== Transcription factor E2F2 (E2f2) in Drosophila melanogaster [O77051] ==

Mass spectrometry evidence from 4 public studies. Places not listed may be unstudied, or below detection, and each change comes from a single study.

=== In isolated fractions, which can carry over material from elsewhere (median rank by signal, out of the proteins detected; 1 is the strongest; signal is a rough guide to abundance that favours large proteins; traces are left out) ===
- embryo, nuclear matrix — no. 350 of 1300 (1 study)
- Kc167 cells, nucleus — no. 770 of 3600 (1 study)

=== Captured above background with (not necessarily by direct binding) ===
- meta-loop anchor L34_A39 DNA vs control DNA pull-down — DNA pull-downs of in vitro assembled chromatin from Drosophila melanogaster embryo extract incubated with adult head nuclear extract — 2× (n=3)
- hangover-FLAG anti-FLAG IP vs untagged control anti-FLAG IP — nuclear extracts of Drosophila S2 cells — 8.3× (n=3)
- hangover-GFP anti-GFP IP vs untagged control anti-GFP IP — nuclear extracts of Drosophila S2 cells — 8.9× (n=3)